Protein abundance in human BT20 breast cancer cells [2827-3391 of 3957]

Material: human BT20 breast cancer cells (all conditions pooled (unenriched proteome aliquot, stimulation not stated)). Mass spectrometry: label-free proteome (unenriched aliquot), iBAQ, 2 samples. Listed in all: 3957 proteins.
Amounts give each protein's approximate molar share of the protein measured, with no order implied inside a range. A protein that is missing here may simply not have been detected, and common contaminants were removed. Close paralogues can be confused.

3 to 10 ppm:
symbol	name
AAAS	Aladin
ABRAXAS2	BRISC complex subunit Abraxas 2
ACAP2	Arf-GAP with coiled-coil, ANK repeat and PH domain-containing protein 2
ACIN1	Apoptotic chromatin condensation inducer in the nucleus
ADAT1	tRNA-specific adenosine deaminase 1
ADNP	Activity-dependent neuroprotector homeobox protein
AFDN	Afadin
AGRN	Agrin
AKAP8L	A-kinase anchor protein 8-like
AKR7A3	Aldo-keto reductase family 7 member A3
AKT1	RAC-alpha serine/threonine-protein kinase
AKT2	RAC-beta serine/threonine-protein kinase
AKTIP	AKT-interacting protein
ALCAM	CD166 antigen
AMDHD2	N-acetylglucosamine-6-phosphate deacetylase
AMFR	E3 ubiquitin-protein ligase AMFR
ANK1	Ankyrin-1
ANKS1A	Ankyrin repeat and SAM domain-containing protein 1A
ANO1	Anoctamin-1
ANPEP	Aminopeptidase N
ANXA8L1/ANXA8	Annexin A8-like protein 1
AP1M1	AP-1 complex subunit mu-1
AQR	RNA helicase aquarius
ARFGAP3	ADP-ribosylation factor GTPase-activating protein 3
ARFGEF2	Brefeldin A-inhibited guanine nucleotide-exchange protein 2
ARHGAP12	Rho GTPase-activating protein 12
ARHGAP5	Rho GTPase-activating protein 5
ARHGEF1	Rho guanine nucleotide exchange factor 1
ARHGEF12	Rho guanine nucleotide exchange factor 12
ARHGEF16	Rho guanine nucleotide exchange factor 16
ARHGEF5	Rho guanine nucleotide exchange factor 5
ARHGEF7	Rho guanine nucleotide exchange factor 7
ARRDC1	Arrestin domain-containing protein 1
AS3MT	Arsenite methyltransferase
ASCC3	Activating signal cointegrator 1 complex subunit 3
ASF1A	Histone chaperone ASF1A
ATP6V1D	V-type proton ATPase subunit D
ATXN2	Ataxin-2
AVL9	Late secretory pathway protein AVL9 homolog
AZGP1	Zinc-alpha-2-glycoprotein
BAG1	BAG family molecular chaperone regulator 1
BAG2	BAG family molecular chaperone regulator 2
BIRC6	Dual E2 ubiquitin-conjugating enzyme/E3 ubiquitin-protein ligase BIRC6
BLOC1S2	Biogenesis of lysosome-related organelles complex 1 subunit 2
BPIFB1	BPI fold-containing family B member 1
BPTF	Nucleosome-remodeling factor subunit BPTF
BRAF	Serine/threonine-protein kinase B-raf
BRCC3	Lys-63-specific deubiquitinase BRCC36
BRD4	Bromodomain-containing protein 4
BSCL2	Seipin
BSDC1	BSD domain-containing protein 1
C2CD2	C2 domain-containing protein 2
C5orf22	UPF0489 protein C5orf22
CALCOCO2	Calcium-binding and coiled-coil domain-containing protein 2
CANT1	Soluble calcium-activated nucleotidase 1
CAPN7	Calpain-7
CARMIL1	F-actin-uncapping protein LRRC16A
CARMIL2	Capping protein, Arp2/3 and myosin-I linker protein 2
CASP10	Caspase-10
CAV1	Caveolin-1
CBX1	Chromobox protein homolog 1
CBX5	Chromobox protein homolog 5
CCDC22	Coiled-coil domain-containing protein 22
CCDC51	Mitochondrial potassium channel
CCDC9	Coiled-coil domain-containing protein 9
CCDC93	Coiled-coil domain-containing protein 93
CCNK	Cyclin-K
CDC23	Cell division cycle protein 23 homolog
CDC27	Cell division cycle protein 27 homolog
CDC34	Ubiquitin-conjugating enzyme E2 R1
CDC40	Pre-mRNA-processing factor 17
CDC42BPB	Serine/threonine-protein kinase MRCK beta
CDC42BPG	Serine/threonine-protein kinase MRCK gamma
CDC42EP1	Cdc42 effector protein 1
CDS1	Phosphatidate cytidylyltransferase 1
CDYL	Chromodomain Y-like protein
CERS4	Ceramide synthase 4
CERT1	Ceramide transfer protein
CES2/CES4A/ACHE	Cocaine esterase
CETN2	Centrin-2
CFAP298	Cilia- and flagella-associated protein 298
CHCHD4	Mitochondrial intermembrane space import and assembly protein 40
CHD1L	Chromodomain-helicase-DNA-binding protein 1-like
CHD3	Chromodomain-helicase-DNA-binding protein 3
CHD8	Chromodomain-helicase-DNA-binding protein 8
CHTF18	Chromosome transmission fidelity protein 18 homolog
CIAPIN1	Anamorsin
CLN3	Battenin
CMAS	N-acylneuraminate cytidylyltransferase
CNNM4	Metal transporter CNNM4
CNPY3	Protein canopy homolog 3
COG2	Conserved oligomeric Golgi complex subunit 2
COG5	Conserved oligomeric Golgi complex subunit 5
COG7	Conserved oligomeric Golgi complex subunit 7
COL12A1	Collagen alpha-1(XII) chain
CPVL	Probable serine carboxypeptidase CPVL
CREB1/CREM	Cyclic AMP-responsive element-binding protein 1
CRYAB	Alpha-crystallin B chain
CSTF3	Cleavage stimulation factor subunit 3
CTTNBP2NL	CTTNBP2 N-terminal-like protein
CTU2	Cytoplasmic tRNA 2-thiolation protein 2
CUL4A	Cullin-4A
CWF19L2	CWF19-like protein 2
CXorf38	Uncharacterized protein CXorf38
CYFIP2	Cytoplasmic FMR1-interacting protein 2
DAGLB	Diacylglycerol lipase-beta
DBR1	Lariat debranching enzyme
DCAF1	DDB1- and CUL4-associated factor 1
DDX19B	ATP-dependent RNA helicase DDX19B
DDX20	Probable ATP-dependent RNA helicase DDX20
DDX41	Probable ATP-dependent RNA helicase DDX41
DDX47	Probable ATP-dependent RNA helicase DDX47
DENND4C	DENN domain-containing protein 4C
DENR	Density-regulated protein
DEPTOR	DEP domain-containing mTOR-interacting protein
DHPS	Deoxyhypusine synthase
DHRS7B	Dehydrogenase/reductase SDR family member 7B
DHRS9	Dehydrogenase/reductase SDR family member 9
DHX29	ATP-dependent RNA helicase DHX29
DHX30	ATP-dependent RNA helicase DHX30
DIP2B	Disco-interacting protein 2 homolog B
DLG3	Disks large homolog 3
DLGAP4	Disks large-associated protein 4
DNAAF10	Dynein axonemal assembly factor 10
DNAJA4	DnaJ homolog subfamily A member 4
DNAJB12	DnaJ homolog subfamily B member 12
DNAJC13	DnaJ homolog subfamily C member 13
DNAJC17	DnaJ homolog subfamily C member 17
DNAJC2	DnaJ homolog subfamily C member 2
DNAJC3	DnaJ homolog subfamily C member 3
DNMT1	DNA (cytosine-5)-methyltransferase 1
DSCC1	Sister chromatid cohesion protein DCC1
DSG2	Desmoglein-2
DTNBP1	Dysbindin
DTX3L	E3 ubiquitin-protein ligase DTX3L
E9PSI1	Transmembrane 9 superfamily member
EARS2	Nondiscriminating glutamyl-tRNA synthetase EARS2, mitochondrial
EBNA1BP2	Probable rRNA-processing protein EBP2
EDEM3	ER degradation-enhancing alpha-mannosidase-like protein 3
EIF1/EIF1B	Eukaryotic translation initiation factor 1
EIF2D	Eukaryotic translation initiation factor 2D
ELMOD2	ELMO domain-containing protein 2
ELOVL7	Very long chain fatty acid elongase 7
EPB41L5	Band 4.1-like protein 5
EPN2	Epsin-2
ERGIC2	Endoplasmic reticulum-Golgi intermediate compartment protein 2
ETFDH	Electron transfer flavoprotein-ubiquinone oxidoreductase, mitochondrial
EVPL	Envoplakin
EXOC1	Exocyst complex component 1
EXOC7	Exocyst complex component 7
EXOSC3	Exosome complex component RRP40
EXOSC5	Exosome complex component RRP46
EXOSC7	Exosome complex component RRP42
FAAH	Fatty-acid amide hydrolase 1
FAM118B	Protein FAM118B
FAM177A1	Protein FAM177A1
FAM91A1	Protein FAM91A1
FAM98C	Protein FAM98C
FARS2	Phenylalanine--tRNA ligase, mitochondrial
FERMT2	Fermitin family homolog 2
FEZ2	Fasciculation and elongation protein zeta-2
FGFR4	Fibroblast growth factor receptor 4
FLYWCH2	FLYWCH family member 2
FMNL2	Formin-like protein 2
FNBP1L	Formin-binding protein 1-like
FNBP4	Formin-binding protein 4
FOXK1	Forkhead box protein K1
FXR2	RNA-binding protein FXR2
GALM	Galactose mutarotase
GALNT7	N-acetylgalactosaminyltransferase 7
GAN	Gigaxonin
GATAD2B	Transcriptional repressor p66-beta
GATB	Glutamyl-tRNA(Gln) amidotransferase subunit B, mitochondrial
GBF1	Golgi-specific brefeldin A-resistance guanine nucleotide exchange factor 1
GDA	Guanine deaminase
GEMIN5	Gem-associated protein 5
GFM2	Ribosome-releasing factor 2, mitochondrial
GGA1	ADP-ribosylation factor-binding protein GGA1
GGA2	ADP-ribosylation factor-binding protein GGA2
GHDC	GH3 domain-containing protein
GINS2	DNA replication complex GINS protein PSF2
GINS4	DNA replication complex GINS protein SLD5
GLMN	Glomulin
GNPDA2	Glucosamine-6-phosphate deaminase 2
GOLGA4	Golgin subfamily A member 4
GOLGA5	Golgin subfamily A member 5
GOLGB1	Golgin subfamily B member 1
GOLM1	Golgi membrane protein 1
GOLM2	Protein GOLM2
GOPC	Golgi-associated PDZ and coiled-coil motif-containing protein
GORASP2	Golgi reassembly-stacking protein 2
GPHN	Gephyrin
GPKOW	G-patch domain and KOW motifs-containing protein
GPT2	Alanine aminotransferase 2
GPX4	Phospholipid hydroperoxide glutathione peroxidase GPX4
GRB7	Growth factor receptor-bound protein 7
GTF2F1	General transcription factor IIF subunit 1
GTF3C3	General transcription factor 3C polypeptide 3
GTF3C4	General transcription factor 3C polypeptide 4
GTPBP4	GTP-binding protein 4
H6PD	GDH/6PGL endoplasmic bifunctional protein
HACL1	2-hydroxyacyl-CoA lyase 1
HARS2	Histidine--tRNA ligase, mitochondrial
HDAC1	Histone deacetylase 1
HID1	Protein HID1
HIP1R	Huntingtin-interacting protein 1-related protein
HLTF	Helicase-like transcription factor
HNRNPLL	Heterogeneous nuclear ribonucleoprotein L-like
HOOK2	Protein Hook homolog 2
HOOK3	Protein Hook homolog 3
HS1BP3	HCLS1-binding protein 3
HSD17B7	3-keto-steroid reductase/17-beta-hydroxysteroid dehydrogenase 7
HSDL1	Inactive hydroxysteroid dehydrogenase-like protein 1
HSPA13	Heat shock 70 kDa protein 13
HSPA4L	Heat shock 70 kDa protein 4L
HTT	Huntingtin
IGBP1	Immunoglobulin-binding protein 1
IGSF3	Immunoglobulin superfamily member 3
IKBKB	Inhibitor of nuclear factor kappa-B kinase subunit beta
ILVBL	2-hydroxyacyl-CoA lyase 2
INTS14	Integrator complex subunit 14
INTS3	Integrator complex subunit 3
IPO8	Importin-8
IRAK1	Interleukin-1 receptor-associated kinase 1
IRF3	Interferon regulatory factor 3
IRF6	Interferon regulatory factor 6
ISCA2	Iron-sulfur cluster assembly 2 homolog, mitochondrial
ITCH	E3 ubiquitin-protein ligase Itchy homolog
JMJD6	Bifunctional arginine demethylase and lysyl-hydroxylase JMJD6
KCTD1/KCTD21	BTB/POZ domain-containing protein KCTD1
KCTD15	BTB/POZ domain-containing protein KCTD15
KDM3B	Lysine-specific demethylase 3B
KIAA0930	Uncharacterized protein KIAA0930
KIF13B	Kinesin-like protein KIF13B
KIF2C	Kinesin-like protein KIF2C
KIFBP	KIF-binding protein
KITLG	Kit ligand
KLC3	Kinesin light chain 3
KLC4	Kinesin light chain 4
KPNA1	Importin subunit alpha-5
LACTB2	Endoribonuclease LACTB2
LAMA5	Laminin subunit alpha-5
LARP4	La-related protein 4
LDAH	Lipid droplet-associated hydrolase
LEMD2	LEM domain-containing protein 2
LENG8	Leukocyte receptor cluster member 8
LIMCH1	LIM and calponin homology domains-containing protein 1
LLGL1	Lethal(2) giant larvae protein homolog 1
LLGL2	LLGL scribble cell polarity complex component 2
LMF2	Lipase maturation factor 2
LRATD2	Protein LRATD2
LSG1	Large subunit GTPase 1 homolog
LSM12	Protein LSM12
LUC7L	Putative RNA-binding protein Luc7-like 1
LYSMD1	LysM and putative peptidoglycan-binding domain-containing protein 1
LZIC	Protein LZIC
MACROD1	ADP-ribose glycohydrolase MACROD1
MANBA	Beta-mannosidase
MAP1S	Microtubule-associated protein 1S
MAPKAPK3	MAP kinase-activated protein kinase 3
MARCKS	Myristoylated alanine-rich C-kinase substrate
MBD2	Methyl-CpG-binding domain protein 2
MBD3	Methyl-CpG-binding domain protein 3
MCMBP	Mini-chromosome maintenance complex-binding protein
MED10	Mediator of RNA polymerase II transcription subunit 10
MED15	Mediator of RNA polymerase II transcription subunit 15
MED27	Mediator of RNA polymerase II transcription subunit 27
MEPCE	7SK snRNA methylphosphate capping enzyme
METTL16	RNA N(6)-adenosine-methyltransferase METTL16
MFN1	Mitofusin-1
MGAT1	Alpha-1,3-mannosyl-glycoprotein 2-beta-N-acetylglucosaminyltransferase
MIA2	Melanoma inhibitory activity protein 2
MID1	E3 ubiquitin-protein ligase Midline-1
MLF2	Myeloid leukemia factor 2
MMS19	MMS19 nucleotide excision repair protein homolog
MON2	Protein MON2 homolog
MPG	DNA-3-methyladenine glycosylase
MPZL1	Myelin protein zero-like protein 1
MRGBP	MRG/MORF4L-binding protein
MRPL58	Large ribosomal subunit protein mL62
MRPS15	Small ribosomal subunit protein uS15m
MRPS18A	Large ribosomal subunit protein mL66
MRPS30	Large ribosomal subunit protein mL65
MRPS5	Small ribosomal subunit protein uS5m
MSMO1	Methylsterol monooxygenase 1
MSTO1	Protein misato homolog 1
MTHFD1L	Monofunctional C1-tetrahydrofolate synthase, mitochondrial
MTHFS	5-formyltetrahydrofolate cyclo-ligase
MTIF2	Translation initiation factor IF-2, mitochondrial
MTOR	Serine/threonine-protein kinase mTOR
MVK	Mevalonate kinase
MYD88	Myeloid differentiation primary response protein MyD88
MYEF2	Myelin expression factor 2
MYO1D	Unconventional myosin-Id
NAA30	N-alpha-acetyltransferase 30
NACC1	Nucleus accumbens-associated protein 1
NAT10	RNA cytidine acetyltransferase
NBAS	NBAS subunit of NRZ tethering complex
NCK1	SH2/SH3 adapter protein NCK1
NCKIPSD	NCK-interacting protein with SH3 domain
NDRG2	Protein NDRG2
NEDD4	E3 ubiquitin-protein ligase NEDD4
NEDD4L	E3 ubiquitin-protein ligase NEDD4-like
NELFE	Negative elongation factor E
NFATC2IP	NFATC2-interacting protein
NHSL3	NHS-like protein 3
NMES1	Normal mucosa of esophagus-specific gene 1 protein
NOP56	Nucleolar protein 56
NOP58	Nucleolar protein 58
NRBF2	Nuclear receptor-binding factor 2
NSUN5	28S rRNA (cytosine-C(5))-methyltransferase
NTPCR	Cancer-related nucleoside-triphosphatase
NUDT9	ADP-ribose pyrophosphatase, mitochondrial
NUF2	Kinetochore protein Nuf2
NUP133	Nuclear pore complex protein Nup133
NUP50	Nuclear pore complex protein Nup50
NUP88	Nuclear pore complex protein Nup88
OAS2	2'-5'-oligoadenylate synthase 2
OGA	Protein O-GlcNAcase
OGT	UDP-N-acetylglucosamine--peptide N-acetylglucosaminyltransferase 110 kDa subunit
OLFM4	Olfactomedin-4
OPLAH	5-oxoprolinase
ORC5	Origin recognition complex subunit 5
OS9	Protein OS-9
OXR1	Oxidation resistance protein 1
PADI3	Protein-arginine deiminase type-3
PANK4	4'-phosphopantetheine phosphatase
PANX1	Pannexin-1
PAPOLA	Poly(A) polymerase alpha
PAWR	PRKC apoptosis WT1 regulator protein
PBK	Lymphokine-activated killer T-cell-originated protein kinase
PCCB	Propionyl-CoA carboxylase beta chain, mitochondrial
PCID2	PCI domain-containing protein 2
PCYT2	Ethanolamine-phosphate cytidylyltransferase
PDCL3	Phosducin-like protein 3
PDIA5	Protein disulfide-isomerase A5
PDPK1/PDPK2P	3-phosphoinositide-dependent protein kinase 1
PES1	Pescadillo homolog
PEX19/DCAF8	Peroxisomal biogenesis factor 19
PFKM	ATP-dependent 6-phosphofructokinase, muscle type
PHKG2	Phosphorylase b kinase gamma catalytic chain, liver/testis isoform
PHLDB1	Pleckstrin homology-like domain family B member 1
PIEZO1	Piezo-type mechanosensitive ion channel component 1
PIP4K2B	Phosphatidylinositol 5-phosphate 4-kinase type-2 beta
PISD	Phosphatidylserine decarboxylase proenzyme, mitochondrial
PKN2	Serine/threonine-protein kinase N2
PLCG2	1-phosphatidylinositol 4,5-bisphosphate phosphodiesterase gamma-2
PLEKHA7	Pleckstrin homology domain-containing family A member 7
PLEKHF1	Pleckstrin homology domain-containing family F member 1
PLXNA1	Plexin-A1
PLXNB2	Plexin-B2
PNN	Pinin
PODXL	Podocalyxin
POFUT2	GDP-fucose protein O-fucosyltransferase 2
POLD1	DNA polymerase delta catalytic subunit
POLDIP3	Polymerase delta-interacting protein 3
POLR2A	DNA-directed RNA polymerase II subunit RPB1
POP1	Ribonucleases P/MRP protein subunit POP1
PPIG	Peptidyl-prolyl cis-trans isomerase G
PPM1H	Protein phosphatase 1H
PPP1R10	Serine/threonine-protein phosphatase 1 regulatory subunit 10
PPP1R12A	Protein phosphatase 1 regulatory subunit 12A
PPP1R3D	Protein phosphatase 1 regulatory subunit 3D
PPP2R1B	Serine/threonine-protein phosphatase 2A 65 kDa regulatory subunit A beta isoform
PPWD1	Peptidylprolyl isomerase domain and WD repeat-containing protein 1
PRCC	Proline-rich protein PRCC
PRIM2	DNA primase large subunit
PRKAR2B	cAMP-dependent protein kinase type II-beta regulatory subunit
PRMT6	Protein arginine N-methyltransferase 6
PRORP	Mitochondrial ribonuclease P catalytic subunit
PRP4K	Serine/threonine-protein kinase PRP4 homolog
PRPF38A	Pre-mRNA-splicing factor 38A
PRRC2C	Protein PRRC2C
PRUNE1	Exopolyphosphatase PRUNE1
PSIP1	PC4 and SFRS1-interacting protein
PYM1	Partner of Y14 and mago
QSOX2	Sulfhydryl oxidase 2
RAB11FIP1	Rab11 family-interacting protein 1
RAB20	Ras-related protein Rab-20
RAB24	Ras-related protein Rab-24
RAB35	Ras-related protein Rab-35
RAB4A	Ras-related protein Rab-4A
RABGAP1	Rab GTPase-activating protein 1
RABGEF1	Rab5 GDP/GTP exchange factor
RACGAP1	Rac GTPase-activating protein 1
RAPH1	Ras-associated and pleckstrin homology domains-containing protein 1
RASA1	Ras GTPase-activating protein 1
RB1	Retinoblastoma-associated protein
RBBP5	Retinoblastoma-binding protein 5
RBIS	Ribosomal biogenesis factor
RBM10	RNA-binding protein 10
RBM27	RNA-binding protein 27
RDH13	Retinol dehydrogenase 13
RDH14	Retinol dehydrogenase 14
REEP4	Receptor expression-enhancing protein 4
RETREG2	Reticulophagy regulator 2
RFC2	Replication factor C subunit 2
RHOT2	Mitochondrial Rho GTPase 2
RMND1	Required for meiotic nuclear division protein 1 homolog
RNF14	E3 ubiquitin-protein ligase RNF14
RNF213	E3 ubiquitin-protein ligase RNF213
RNF25	E3 ubiquitin-protein ligase RNF25
RNF40	E3 ubiquitin-protein ligase BRE1B
ROCK1	Rho-associated protein kinase 1
RP2	Protein XRP2
RPAP3	RNA polymerase II-associated protein 3
RPIA	Ribose-5-phosphate isomerase
RPP25	Ribonuclease P protein subunit p25
RPS6KA3	Ribosomal protein S6 kinase alpha-3
RRAGA/RRAGB	Ras-related GTP-binding protein A
RRAGC/RRAGD	Ras-related GTP-binding protein C
RRP12	RRP12-like protein
RRP15	RRP15-like protein
RSRC2	Arginine/serine-rich coiled-coil protein 2
RTF1	RNA polymerase-associated protein RTF1 homolog
RUSF1	RUS family member 1
SAFB	Scaffold attachment factor B1
SAMHD1	Deoxynucleoside triphosphate triphosphohydrolase SAMHD1
SART1	U4/U6.U5 tri-snRNP-associated protein 1
SCD	Stearoyl-CoA desaturase
SCFD2	Sec1 family domain-containing protein 2
SCIN	Scinderin
SDSL	Serine dehydratase-like
SEC16A	Protein transport protein Sec16A
SEC62	Translocation protein SEC62
SELENOS	Selenoprotein S
SERPINB5	Serpin B5
SETD3	Actin-histidine N-methyltransferase
SGMS1	Phosphatidylcholine:ceramide cholinephosphotransferase 1
SH3BP1	SH3 domain-binding protein 1
SHOC2	Leucine-rich repeat protein SHOC-2
SIRT5	NAD-dependent protein deacylase sirtuin-5, mitochondrial
SIX4	Homeobox protein SIX4
SKIC3	Superkiller complex protein 3
SKP2	S-phase kinase-associated protein 2
SLC12A2	Solute carrier family 12 member 2
SLC16A1	Monocarboxylate transporter 1
SLC25A17	Peroxisomal membrane protein PMP34
SLC25A22	Mitochondrial glutamate carrier 1
SLC25A46	Mitochondrial outer membrane protein SLC25A46
SLC35F2	Solute carrier family 35 member F2
SLC4A7	Sodium bicarbonate cotransporter 3
SLC9A1	Sodium/hydrogen exchanger 1
SLK	STE20-like serine/threonine-protein kinase
SMAP2	Stromal membrane-associated protein 2
SMARCA4	SWI/SNF-related matrix-associated actin-dependent regulator of chromatin subfamily A member 4
SMARCD2	SWI/SNF-related matrix-associated actin-dependent regulator of chromatin subfamily D member 2
SMCHD1	Structural maintenance of chromosomes flexible hinge domain-containing protein 1
SMYD5	Protein-lysine N-trimethyltransferase SMYD5
SNW1	SNW domain-containing protein 1
SNX17	Sorting nexin-17
SON	Protein SON
SPAG9	C-Jun-amino-terminal kinase-interacting protein 4
SPC24	Kinetochore protein Spc24
SPINT1	Kunitz-type protease inhibitor 1
SRGAP2/SRGAP2B	SLIT-ROBO Rho GTPase-activating protein 2
ST3GAL1	CMP-N-acetylneuraminate-beta-galactosamide-alpha-2,3-sialyltransferase 1
STAG2	Cohesin subunit SA-2
STAP2	Signal-transducing adaptor protein 2
STARD10	START domain-containing protein 10
STK10	Serine/threonine-protein kinase 10
STMN1	Stathmin
STOM	Stomatin
STRBP	Spermatid perinuclear RNA-binding protein
STRN3	Striatin-3
STRN4	Striatin-4
SUOX	Sulfite oxidase, mitochondrial
SUPT5H	Transcription elongation factor SPT5
TACC3	Transforming acidic coiled-coil-containing protein 3
TAGLN	Transgelin
TAMM41	Phosphatidate cytidylyltransferase, mitochondrial
TAOK3	Serine/threonine-protein kinase TAO3
TAP1	Antigen peptide transporter 1
TATDN1	Deoxyribonuclease TATDN1
TBC1D1	TBC1 domain family member 1
TBC1D10B	TBC1 domain family member 10B
TBC1D13	TBC1 domain family member 13
TBC1D2	TBC1 domain family member 2A
TBC1D23	TBC1 domain family member 23
TBC1D5	TBC1 domain family member 5
TBC1D9B	TBC1 domain family member 9B
TBCC	Tubulin-specific chaperone C
TCF25	Ribosome quality control complex subunit TCF25
TCP11L1	T-complex protein 11-like protein 1
TDRKH	Tudor and KH domain-containing protein
TERF2	Telomeric repeat-binding factor 2
TES	Testin
TGOLN2	Trans-Golgi network integral membrane protein 2
TJP1	Tight junction protein 1
TMA16	Translation machinery-associated protein 16
TMEM245	Transmembrane protein 245
TMEM87B	Transmembrane protein 87B
TMF1	TATA element modulatory factor
TMLHE	Trimethyllysine dioxygenase, mitochondrial
TMX2	Thioredoxin-related transmembrane protein 2
TMX3	Protein disulfide-isomerase TMX3
TOX4	TOX high mobility group box family member 4
TP53	Cellular tumor antigen p53
TP53BP1	TP53-binding protein 1
TRAF2	TNF receptor-associated factor 2
TRAFD1	TRAF-type zinc finger domain-containing protein 1
TRIM56	E3 ubiquitin-protein ligase TRIM56
TRIP12	E3 ubiquitin-protein ligase TRIP12
TRIP4	Activating signal cointegrator 1
TRIP6	Thyroid receptor-interacting protein 6
TRMT1	tRNA (guanine(26)-N(2))-dimethyltransferase
TRMT5	tRNA (guanine(37)-N(1))-methyltransferase
TSC22D4	TSC22 domain family protein 4
TSPO	Translocator protein
TTC27	Tetratricopeptide repeat protein 27
TTC4	Tetratricopeptide repeat protein 4
TUBGCP2	Gamma-tubulin complex component 2
TVP23B/TVP23C	Golgi apparatus membrane protein TVP23 homolog B
TXNRD2	Thioredoxin reductase 2, mitochondrial
UAP1	UDP-N-acetylhexosamine pyrophosphorylase
UBAC1	Ubiquitin-associated domain-containing protein 1
UBE2Q1	Ubiquitin-conjugating enzyme E2 Q1
UBE3A	Ubiquitin-protein ligase E3A
UBL7	Ubiquitin-like protein 7
UBR5	E3 ubiquitin-protein ligase UBR5
UBXN6	UBX domain-containing protein 6
UBXN7	UBX domain-containing protein 7
UCHL1	Ubiquitin carboxyl-terminal hydrolase isozyme L1
UEVLD	Ubiquitin-conjugating enzyme E2 variant 3
UNC13D	Protein unc-13 homolog D
USE1	Vesicle transport protein USE1
USP15	Ubiquitin carboxyl-terminal hydrolase 15
USP24	Ubiquitin carboxyl-terminal hydrolase 24
USP28	Ubiquitin carboxyl-terminal hydrolase 28
UTP4	U3 small nucleolar RNA-associated protein 4 homolog
VAMP2	Vesicle-associated membrane protein 2
VAV2	Guanine nucleotide exchange factor VAV2
VGLL4	Transcription cofactor vestigial-like protein 4
VPS11	Vacuolar protein sorting-associated protein 11 homolog
VPS13C	Intermembrane lipid transfer protein VPS13C
VPS18	Vacuolar protein sorting-associated protein 18 homolog
VPS33B	Vacuolar protein sorting-associated protein 33B
VPS35L	VPS35 endosomal protein-sorting factor-like
VPS51	Vacuolar protein sorting-associated protein 51 homolog
VPS52	Vacuolar protein sorting-associated protein 52 homolog
VPS53	Vacuolar protein sorting-associated protein 53 homolog
WAC	WW domain-containing adapter protein with coiled-coil
WASH3P/WASH2P/WASH6P/…	Putative WAS protein family homolog 3
WASHC4	WASH complex subunit 4
WASHC5	WASH complex subunit 5
WBP11	WW domain-binding protein 11
WDFY1	WD repeat and FYVE domain-containing protein 1
WDR12	Ribosome biogenesis protein WDR12
WDR4	tRNA (guanine-N(7)-)-methyltransferase non-catalytic subunit WDR4
WDR5	WD repeat-containing protein 5
WDR70	WD repeat-containing protein 70
WRNIP1	ATPase WRNIP1
XPO4	Exportin-4
XRN1	5'-3' exoribonuclease 1
YAP1	Transcriptional coactivator YAP1
YARS2	Tyrosine--tRNA ligase, mitochondrial
ZC3H11A	Zinc finger CCCH domain-containing protein 11A
ZC3H14	Zinc finger CCCH domain-containing protein 14
ZFAND1	AN1-type zinc finger protein 1
ZFYVE19	Abscission/NoCut checkpoint regulator
ZMYND8	MYND-type zinc finger-containing chromatin reader ZMYND8
ZNF148	Zinc finger protein 148
ZNF185	Zinc finger protein 185
ZNF638	Zinc finger protein 638
ZYX	Zyxin